# Slco3a1 Solute carrier organic anion transporter family member 3A1 in Mus musculus

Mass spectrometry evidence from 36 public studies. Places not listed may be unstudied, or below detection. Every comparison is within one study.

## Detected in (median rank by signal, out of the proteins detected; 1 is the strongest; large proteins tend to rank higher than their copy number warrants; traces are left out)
- cardiomyocytes; no. 1900 of 5500 (1 study)
- kidney tubules; no. 2000 of 6100 (2 studies, 1500 to 2500)
- late 2-cell embryo; no. 2000 of 5200 (2 studies, 1300 to 2700)
- primary neurons; no. 3400 of 9200 (1 study)
- kidney; no. 3100 of 7000 (6 studies, 2600 to 5000)
- Neuro-2a cells; no. 3300 of 7200 (2 studies, 2000 to 4600)
- cortical neurons; no. 3700 of 6900 (1 study)
- hippocampus; no. 3400 of 6000 (3 studies, 1700 to 5000)
- heart; no. 3400 of 5500 (1 study)
- lung; no. 4500 of 9100 (3 studies, 4100 to 5000)
- heart left ventricle; no. 3500 of 5100 (1 study)
- testis; no. 4600 of 8400 (1 study)
- brain; no. 4600 of 8300 (1 study)
- NSC-34 cells; no. 4100 of 6300 (1 study)
- kidney glomerulus; no. 5600 of 8800 (1 study)
- liver; no. 7100 of 11000 (1 study)

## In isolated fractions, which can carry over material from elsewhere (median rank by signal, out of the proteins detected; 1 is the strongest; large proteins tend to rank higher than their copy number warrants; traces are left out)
- T-cell blasts, exosomes; no. 660 of 3100 (1 study)
- T-cell blasts, T-cell immunological synaptosomes; no. 890 of 3300 (1 study)

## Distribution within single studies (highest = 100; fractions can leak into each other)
- kidney 100, liver 33, brain 26

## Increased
- Compound 27 Elovl1 inhibitor (7 days) vs vehicle [membrane fraction of bone marrow cells from INR leukemic mice co-cultured with bone marrow endothelial cells]: 2.4× (n=3)
- CD3/CD28 stimulation for 48 h vs not stimulated, Foxk1 knockout [CD8+ T cells from wild-type mice]: 2.4× (n=4)
- CYLD-deficient vs wild-type, day 4 of reprogramming [mouse embryonic fibroblasts and early iPSC colonies during reprogramming with Yamanaka factors]: quantified only in KO day 4 (n=3)
- Rbm20 P635L knock-in vs wild type [NP-40 soluble fraction of left ventricles of 14-17 week old mice]: 1.5× (n=6)
- Rbm20 R636Q knock-in vs wild type [NP-40 soluble fraction of left ventricles of 14-17 week old mice]: 1.5× (n=6)
- 4 weeks vs 1 week of age [kidney of C57BL/6J mice]: 4.1× (n=10)

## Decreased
- day 3 vs day 0 of reprogramming, CYLD-deficient [mouse embryonic fibroblasts and early iPSC colonies during reprogramming with Yamanaka factors]: 2.1× (n=3)
- ischemia-reperfusion injury vs sham, both on control diet [kidney of male mice]: 2× (n=3)
- Slc6a6 (TauT) knockout vs wild type [Lin-negative leukemia stem cells sorted from spleens of leukemic mice]: 1.5× (n=5)
- 4F mini-oocytes (day 21) vs in vivo fully grown oocytes [oocyte-like cells (mini-oocytes) induced in culture from mouse embryonic stem cells vs fully grown oocytes collected from ovaries of mice]: 18× (n=3)
- 8F mini-oocytes (day 21) vs in vivo fully grown oocytes [oocyte-like cells (mini-oocytes) induced in culture from mouse embryonic stem cells vs fully grown oocytes collected from ovaries of mice]: quantified only in In vivo oocytes (n=3)
- spared nerve injury vs sham surgery, 14 days after [sciatic nerve of 4-week-old male mice]: 2.2× (n=6)

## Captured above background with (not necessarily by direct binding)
- PSD95 intrabody-TurboID vs control TurboID, wild-type mice, 6 months [biotinylated proteins captured from hippocampal CA1 pyramidal neurons of mice]: 2.8× (n=4)

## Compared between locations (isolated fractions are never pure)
- dorsal spinal cord vs dorsal root ganglia [Mus musculus]: 1.9× higher (n=6)
- kidney vs brain [Mus musculus]: 3.8× higher (n=2)
- TIS vs parental cell lysate [Mus musculus T-cell blasts]: 5.7× higher (n=3)
- exosomes vs parental cell lysate [Mus musculus T-cell blasts]: 34× higher (n=3)
- TIS vs parental cell lysate [Mus musculus T-cell blasts]: 33× higher (n=3)

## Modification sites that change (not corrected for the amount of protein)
- T674 phosphorylation (Q8R3L5): MEK inhibitor vs DMSO [mouse Ba/F3 pro-B cells expressing JAK2 V617F]: 2.9× lower (n=4)
- Y309 phosphotyrosine (Q8R3L5): Fgfr2 lacking exon 18 vs full-length Fgfr2 [mouse NMuMG mammary epithelial cells stably expressing the indicated construct]: 1.6× higher (n=3)